**HSPG2 (Heparan sulfate proteoglycan 2) in Canis lupus**

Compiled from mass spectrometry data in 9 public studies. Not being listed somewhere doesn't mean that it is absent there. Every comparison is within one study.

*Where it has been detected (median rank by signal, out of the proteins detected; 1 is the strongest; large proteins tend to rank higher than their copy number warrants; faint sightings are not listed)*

• mammary tumor; no. 36 of 2000 (1 study)
• bone; no. 19 of 110 (1 study)
• cerebrospinal fluid; no. 340 of 1000 (1 study)
• endothelial colony-forming cells; no. 920 of 7200 (1 study)
• SI-6 cells (Canis lupus familiaris with Influenza A virus); no. 480 of 1300 (1 study)
• MDCK cells (Canis lupus familiaris with Influenza A virus); no. 500 of 1300 (1 study)

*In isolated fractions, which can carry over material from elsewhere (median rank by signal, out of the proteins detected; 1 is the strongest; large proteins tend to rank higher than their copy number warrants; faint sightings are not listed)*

• MDCK cells, extracellular vesicles; no. 1 of 680 (2 studies)
• adipose-derived mesenchymal stem cells, culture medium; no. 9 of 770 (1 study)
• cerebrospinal fluid, SEC fraction 4; no. 160 of 1100 (1 study)
• cerebrospinal fluid, extracellular vesicles; no. 210 of 1300 (1 study)
• cerebrospinal fluid, SEC fraction 5; no. 230 of 1200 (1 study)
• dog uterine stromal cells, extracellular vesicles; no. 450 of 2200 (1 study)

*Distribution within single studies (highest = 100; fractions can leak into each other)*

• fractions of cerebrospinal fluid: SEC fraction 4 100, extracellular vesicles 75, SEC fraction 5 43, whole 24, down to depleted of abundant proteins 13

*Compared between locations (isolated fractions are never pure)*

• SEC fraction 3 (EV-enriched) vs intact CSF, in pooled cerebrospinal fluid from dogs: 3.4× higher (n=3)